# 16(17)-EpDPE

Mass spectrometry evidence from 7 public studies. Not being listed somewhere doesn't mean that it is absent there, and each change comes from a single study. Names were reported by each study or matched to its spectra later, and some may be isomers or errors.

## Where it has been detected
- blood plasma (Homo sapiens): 3 studies
- blood serum (Mus musculus): 3 studies
- blood plasma (Mus musculus): 1 study
- colon (Rattus norvegicus): 1 study

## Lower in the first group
- coconut oil high-fat diet vs chow diet [blood plasma of male C57BL/6N mice fed for 24 weeks]: 4.7-fold (n=4)